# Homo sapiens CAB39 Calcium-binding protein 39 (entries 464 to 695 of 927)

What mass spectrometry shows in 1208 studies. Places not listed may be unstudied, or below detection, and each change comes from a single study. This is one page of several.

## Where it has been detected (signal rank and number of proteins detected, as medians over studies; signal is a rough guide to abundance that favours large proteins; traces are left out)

- CA1 region of hippocampus: no. 1800 of 5300 (1 study)
- HLE-B3 cells: no. 1700 of 4600 (1 study)
- Purkinje cells: no. 1500 of 3400 (1 study)
- astrocytes (Homo sapiens with Human immunodeficiency virus 1 with Severe acute respiratory syndrome coronavirus 2): no. 1900 of 5600 (1 study)
- BT40 cells: no. 1700 of 4600 (1 study)
- pericytes: no. 2000 of 6500 (1 study)
- A375 cells: no. 2000 of 6000 (13 studies, middle half 1400 to 2300)
- NCI-H1650 cells: no. 1500 of 3300 (1 study)
- 22Rv1 cells: no. 1900 of 5600 (6 studies, 1300 to 4100)
- Hs 578T cells: no. 1900 of 5600 (2 studies, 930 to 2900)
- coronary artery endothelial cells: no. 1600 of 3900 (4 studies, 1300 to 2000)
- left ventricle: no. 1800 of 5000 (5 studies, 1500 to 2500)
- thyroid gland: no. 1600 of 4100 (2 studies, 1000 to 2200)
- hippocampus: no. 1600 of 4200 (3 studies, 1200 to 2700)
- rectal cancer: no. 1600 of 4000 (1 study)
- mature monocyte-derived dendritic cells (Homo sapiens with human herpesvirus 2): no. 1600 of 3800 (1 study)
- synovial fibroblasts: no. 1600 of 4100 (2 studies, 1500 to 1800)
- pericytes (Homo sapiens with Human immunodeficiency virus 1 with Severe acute respiratory syndrome coronavirus 2): no. 2100 of 6500 (1 study)
- BJ-5ta cells: no. 2100 of 6400 (1 study)
- MOLT-16 cells: no. 1500 of 3400 (1 study)
- kidney organoids: no. 1600 of 3800 (2 studies, 1500 to 1700)
- Huh7 xenograft tumor (Homo sapiens with Mus musculus): no. 1700 of 4400 (1 study)
- thymus: no. 1400 of 3100 (1 study)
- JJN-3 cells: no. 2400 of 8400 (1 study)
- A-498 cells: no. 1900 of 5300 (2 studies, 1800 to 2000)
- stem cell-derived cardiomyocyte aggregates: no. 1600 of 4000 (1 study)
- trophectoderm-like cells: no. 2400 of 8600 (1 study)
- MIA PaCa-2 cells: no. 2000 of 6100 (8 studies, middle half 1800 to 2200)
- ALL-SIL cells: no. 1500 of 3300 (1 study)
- HEK293A cells: no. 1700 of 4400 (1 study)
- placenta: no. 1300 of 2500 (1 study)
- HepaRG cells: no. 1200 of 2300 (2 studies, 980 to 1500)
- iPSC-derived cardiomyocytes: no. 2000 of 6100 (6 studies, 1700 to 3500)
- SUP-T1 cells: no. 1500 of 3100 (1 study)
- SK-N-BE(2) cells: no. 2100 of 6600 (2 studies, 1500 to 2700)
- infected red blood cells (Plasmodium falciparum with Homo sapiens): no. 1100 of 1900 (1 study)
- MOLT-4 cells: no. 2000 of 5600 (2 studies, 1300 to 2600)
- liver: no. 1800 of 4800 (18 studies, middle half 1500 to 2000)
- transplanted colon organoids: no. 1800 of 4700 (1 study)
- HEK293 cells: no. 2100 of 6000 (39 studies, middle half 1400 to 2500)
- 786-O cells: no. 1100 of 1600 (1 study)
- SW48 cells: no. 1500 of 3400 (1 study)
- heart left ventricle: no. 2000 of 5500 (3 studies, 1200 to 2000)
- kidney: no. 1700 of 3900 (5 studies, 1100 to 3300)
- dental pulp stem cells: no. 1800 of 4400 (1 study)
- nasal epithelium ALI culture: no. 1800 of 4300 (1 study)
- breast: no. 2200 of 6600 (2 studies, 2000 to 2300)
- appendix: no. 1200 of 2000 (1 study)
- HepG2 cells: no. 2100 of 6000 (20 studies, middle half 1700 to 2600)
- cholangiocytes: no. 2300 of 7500 (1 study)
- Caco-2 cells: no. 1900 of 4900 (6 studies, 1300 to 2300)
- LN-18 cells: no. 1300 of 2300 (1 study)
- Tig120 fibroblasts: no. 1600 of 3500 (1 study)
- P12-ICHIKAWA cells: no. 1600 of 3300 (1 study)
- CD34+ bone marrow cells: no. 1700 of 4100 (1 study)
- colon mucosa: no. 1700 of 3700 (4 studies, 1200 to 1800)
- right atrium: no. 2000 of 5200 (2 studies)
- stem cell-derived islets: no. 1900 of 4700 (1 study)
- hepatocyte-like cells: no. 1600 of 3300 (1 study)
- kidney tubulointerstitium: no. 2200 of 6800 (1 study)
- B cells: no. 1500 of 2900 (3 studies, 990 to 1600)
- CCRF-CEM cells: no. 1600 of 3600 (1 study)
- nasal epithelium ALI culture (Homo sapiens with Severe acute respiratory syndrome coronavirus 2): no. 1800 of 4300 (1 study)
- OV81.2 cells: no. 2300 of 7200 (1 study)
- endometrium: no. 1700 of 4000 (1 study)
- SCC13 cells: no. 1800 of 4400 (1 study)
- craniopharyngioma: no. 2000 of 5300 (1 study)
- astrocytes: no. 2000 of 5600 (1 study)
- Caki-1 cells: no. 1400 of 2800 (2 studies, 1300 to 1600)
- foreskin fibroblasts: no. 1500 of 3000 (3 studies, 600 to 1700)
- ES-2 cells: no. 1900 of 4800 (1 study)
- blood: no. 1600 of 3400 (1 study)
- NCI-H292 cells: no. 1200 of 2000 (1 study)
- metastatic tumor: no. 1300 of 2100 (1 study)
- interventricular septum: no. 2000 of 5400 (1 study)
- ventricular zone: no. 1400 of 2600 (1 study)
- HT-1080 cells: no. 2000 of 5000 (5 studies, 2000 to 2300)
- PEER cells: no. 1600 of 3400 (1 study)
- acute myeloid leukemia cells: no. 1800 of 4300 (1 study)
- ACHN cells: no. 1600 of 3400 (1 study)
- temporal artery: no. 1800 of 4200 (1 study)
- myocardium: no. 2200 of 6000 (1 study)
- thoracic aorta: no. 2300 of 6800 (1 study)
- medulloblastoma: no. 2500 of 7700 (2 studies, 2200 to 2800)
- cultured breast cell line: no. 2300 of 6900 (1 study)
- SH-SY5Y cells: no. 2400 of 7500 (11 studies, middle half 1800 to 3000)
- AC16 cells (Homo sapiens with Severe acute respiratory syndrome coronavirus 2): no. 1900 of 4400 (1 study)
- exocrine pancreas: no. 2200 of 5800 (2 studies, 1800 to 2500)
- bladder cancer cell lines: no. 2000 of 4900 (1 study)
- SK-MEL-28 cells: no. 2900 of 11000 (1 study)
- fibroblasts (Homo sapiens with Human betaherpesvirus 5): no. 2400 of 6900 (1 study)
- urothelial tumor cells: no. 1700 of 3700 (1 study)
- JHOC-5 cells: no. 2400 of 6900 (2 studies, 1800 to 2900)
- MNT-1 cells: no. 2200 of 5800 (2 studies, 1900 to 2400)
- SK-OV-3 cells: no. 1900 of 4400 (4 studies, 850 to 2400)
- ileum: no. 1700 of 3500 (1 study)
- COR-L24 cells: no. 2600 of 8500 (1 study)
- right ventricle myocardium: no. 1500 of 2600 (1 study)
- brown adipocytes: no. 1600 of 3100 (1 study)
- pericytes (Homo sapiens with Severe acute respiratory syndrome coronavirus 2): no. 2300 of 6500 (1 study)
- 1321N1 cells: no. 3000 of 11000 (1 study)
- RCC4 cells: no. 2300 of 6300 (1 study)
- osteoblasts: no. 2400 of 7100 (1 study)
- SK-BR-3 cells: no. 2200 of 5600 (3 studies, 930 to 3700)
- colon submucosa/wall: no. 1600 of 3000 (1 study)
- RD cells (Homo sapiens with Enterovirus A71): no. 1500 of 2600 (1 study)
- LS174T cells: no. 2000 of 4700 (2 studies, 1500 to 2500)
- iPS cells: no. 1900 of 4300 (3 studies, 1300 to 2100)
- articular chondrocytes: no. 2500 of 7200 (1 study)
- T-REx-293 cells: no. 2400 of 7100 (2 studies, 2400 to 2500)
- Huh7 cells (Homo sapiens with Severe acute respiratory syndrome coronavirus 2): no. 2200 of 5900 (2 studies, 1700 to 2800)
- bone marrow mesenchymal stromal cells: no. 2200 of 5800 (1 study)
- LP-1 cells: no. 2600 of 8100 (1 study)
- lymph node: no. 1300 of 2000 (1 study)
- BE(2)-C cells: no. 2500 of 7400 (1 study)
- PNT1A cells: no. 2100 of 5300 (1 study)
- KM12 cells: no. 2200 of 5500 (2 studies, 1700 to 2600)
- RKO cells: no. 2400 of 6500 (6 studies, 1100 to 3500)
- U2OS cells: no. 2400 of 6500 (14 studies, middle half 2000 to 2900)
- intermediate monocytes: no. 1900 of 4100 (1 study)
- Huh-7 Lunet cells: no. 1500 of 2700 (1 study)
- A549 cells (Homo sapiens with Severe acute respiratory syndrome coronavirus 2): no. 1900 of 4100 (4 studies, 1600 to 2500)
- bone marrow mesenchymal stem cells: no. 2200 of 5500 (2 studies, 2100 to 2400)
- peripheral blood AML blasts: no. 2200 of 5500 (1 study)
- meningioma: no. 1400 of 2100 (1 study)
- dermal fibroblasts: no. 2300 of 5700 (8 studies, middle half 1700 to 2800)
- iPSC-derived astrocytes: no. 2500 of 6800 (4 studies, 2300 to 3200)
- OVCAR-3 cells: no. 2800 of 8700 (2 studies, 1200 to 4400)
- SK-N-BE(2)-C cells: no. 2100 of 4700 (1 study)
- NT2-D1 cells: no. 2100 of 4800 (1 study)
- SK-N-SH cells (Homo sapiens with Severe acute respiratory syndrome coronavirus 2): no. 2100 of 4600 (1 study)
- OMM2.5 cells: no. 1800 of 3400 (1 study)
- internal thoracic artery endothelial cells: no. 1700 of 3000 (1 study)
- aortic valve: no. 1900 of 3800 (1 study)
- SK-HEP-1 cells: no. 1800 of 3600 (1 study)
- RT-112 cells: no. 1600 of 2600 (2 studies, 1400 to 1700)
- Caco-2 cells (Homo sapiens with Severe acute respiratory syndrome coronavirus 2): no. 2200 of 5100 (4 studies, 1100 to 2300)
- glioblastoma tumor: no. 1700 of 3100 (1 study)
- H226 cells: no. 1700 of 3100 (1 study)
- Kasumi-1 cells: no. 2200 of 5000 (2 studies, 1900 to 2500)
- skull: no. 2000 of 4200 (2 studies, 1900 to 2200)
- SUIT-2 cells: no. 1500 of 2500 (1 study)
- IMR-32 cells: no. 1700 of 3200 (1 study)
- OVCAR-8 cells: no. 2400 of 6000 (1 study)
- Caki-2 cells: no. 1800 of 3300 (1 study)
- D283 Med cells: no. 3000 of 9600 (1 study)
- A549-ACE2 cells (Homo sapiens with Severe acute respiratory syndrome coronavirus 2): no. 2400 of 5700 (3 studies, 1400 to 2600)
- SNU-387 cells: no. 2500 of 6300 (2 studies, 2100 to 2900)
- ovary: no. 1900 of 3600 (2 studies, 1500 to 2200)
- iPSC-derived neurons: no. 2500 of 6600 (5 studies, 1400 to 2800)
- frontal lobe: no. 1700 of 3000 (1 study)
- HCT-15 cells: no. 2400 of 5900 (2 studies, 1000 to 3800)
- breast tumor: no. 1800 of 3200 (3 studies)
- lung adenocarcinoma cells: no. 2700 of 7100 (2 studies, 1900 to 3400)
- hepatic progenitor cells: no. 1800 of 3400 (1 study)
- hepatic stellate cells: no. 2500 of 6400 (1 study)
- pancreatic islets: no. 2200 of 4700 (3 studies, 1900 to 2200)
- HUVEC-CS cells: no. 2400 of 5900 (1 study)
- giant cell tumor of bone cells: no. 2700 of 7000 (1 study)
- ME-1 cells: no. 2400 of 5800 (1 study)
- sonicate fluid: no. 1700 of 2700 (1 study)
- cartilage chondrocytes: no. 1800 of 3100 (1 study)
- A549 cells (Homo sapiens with Influenza B virus): no. 2300 of 5300 (1 study)
- paraganglioma: no. 1900 of 3500 (1 study)
- thyroid: no. 1500 of 2200 (1 study)
- olfactory mucosa: no. 1800 of 3300 (1 study)
- MelJuSo cells: no. 2300 of 5000 (2 studies, 2000 to 2500)
- mature monocyte-derived dendritic cells (Homo sapiens with human herpesvirus 1): no. 2000 of 3800 (1 study)
- UMRC-2 cells: no. 1600 of 2400 (1 study)
- skin fibroblasts: no. 2200 of 4400 (7 studies, 1400 to 3600)
- left ventricle myocardium: no. 1700 of 2700 (2 studies, 1600 to 1800)
- Huh1 cells: no. 2500 of 5900 (2 studies, 2200 to 2800)
- H4 neuroglioma cells: no. 1900 of 3500 (1 study)
- urinary bladder: no. 2200 of 4600 (1 study)
- tumor: no. 2600 of 6200 (1 study)
- right atrial appendage: no. 2100 of 3900 (1 study)
- pancreatic neuroendocrine neoplasm: no. 2800 of 7000 (1 study)
- high-grade glioma: no. 2200 of 4600 (1 study)
- colorectal adenoma: no. 2600 of 6300 (2 studies, 2300 to 2900)
- neural stem cell spheroids: no. 1700 of 2600 (1 study)
- A549-ACE2 cells (Homo sapiens with Severe acute respiratory syndrome-related coronavirus): no. 2500 of 5700 (1 study)
- ChiPS4 cells: no. 2100 of 3900 (1 study)
- valve interstitial cells: no. 2900 of 7600 (1 study)
- KARPAS-45 cells: no. 1900 of 3400 (1 study)
- HFF cells infected with parasites (Toxoplasma gondii with Homo sapiens): no. 2100 of 4000 (1 study)
- A549-ACE2 cells: no. 2500 of 5700 (3 studies, 1400 to 2600)
- SGBS preadipocytes: no. 1700 of 2600 (1 study)
- heart: no. 2200 of 4300 (2 studies, 1900 to 2600)
- myoblasts: no. 2000 of 3400 (1 study)
- ECRF24 cells: no. 2000 of 3300 (1 study)
- granulosa cells: no. 2300 of 4600 (3 studies, 2300 to 2500)
- meninges: no. 1800 of 2800 (2 studies, 1500 to 2100)
- A549 cells (Homo sapiens with Human adenovirus C serotype 5): no. 2600 of 5600 (1 study)
- LN-229 cells: no. 1900 of 2900 (1 study)
- patient-derived glioblastoma cells: no. 2200 of 4100 (1 study)
- iPSC-derived cardiac cells: no. 2900 of 6800 (1 study)
- 1BR3-hTERT cells: no. 3000 of 7400 (1 study)
- KURAMOCHI cells: no. 2500 of 5100 (1 study)
- SK-N-BE(2) cells (Homo sapiens with Human alphaherpesvirus 3): no. 2700 of 5600 (1 study)
- BeWo b30 cells: no. 2300 of 4000 (1 study)
- EA.hy926 cells: no. 3200 of 7900 (2 studies, 2400 to 3900)
- 2102Ep cells: no. 2000 of 3200 (1 study)
- primary hepatocytes: no. 2500 of 4900 (3 studies, 820 to 2800)
- fibroblasts (Homo sapiens with human cytomegalovirus): no. 2900 of 6600 (1 study)
- bone marrow mesenchymal progenitor cells: no. 2100 of 3500 (1 study)
- RC-K8 cells: no. 3200 of 7800 (1 study)
- Expi293F cells: no. 2100 of 3400 (1 study)
- diffuse intrinsic pontine glioma cells: no. 2200 of 3800 (1 study)
- anterior lens capsule: no. 2700 of 5500 (1 study)
- gingival fibroblasts (Homo sapiens with Human alphaherpesvirus 1): no. 2600 of 5200 (1 study)
- UM-UC-3 cells: no. 2300 of 4100 (2 studies, 1900 to 2800)
- KYSE-270 cells: no. 3300 of 8300 (1 study)
- myoblasts (Homo sapiens with Zika virus): no. 2100 of 3300 (1 study)
- skeletal muscle myotubes: no. 2200 of 3600 (1 study)
- HepAD38 cells: no. 2400 of 4400 (1 study)
- HPB-ALL cells: no. 2100 of 3200 (1 study)
- hepatocytes: no. 2500 of 4500 (5 studies, 2000 to 2900)
- NIH:OVCAR-3 cells: no. 2600 of 4900 (1 study)
- HFFF-TERT fibroblasts (Homo sapiens with Human betaherpesvirus 5): no. 3100 of 7000 (2 studies, 2400 to 3900)
- SK-MEL-2 cells: no. 3000 of 6600 (1 study)
- prostate cancer cells: no. 3400 of 8400 (2 studies, 2000 to 4900)
- trophectoderm stem cells: no. 2100 of 3000 (1 study)
- hepatocyte spheroids: no. 2100 of 3200 (1 study)
- C-28/I2 cells: no. 2400 of 3800 (1 study)
- aortic smooth muscle cells: no. 2800 of 5300 (1 study)
- pancreatic tumor epithelium: no. 2200 of 3200 (1 study)
- liver spheroids: no. 3000 of 5900 (1 study)
- A1847 cells: no. 2600 of 4400 (1 study)
- PEO1 cells: no. 3100 of 6300 (1 study)
- oral squamous cell carcinoma: no. 2600 of 4600 (1 study)
- cardiac organoids: no. 2800 of 5200 (2 studies, 2000 to 3600)
- 3D bone model: no. 2300 of 3300 (1 study)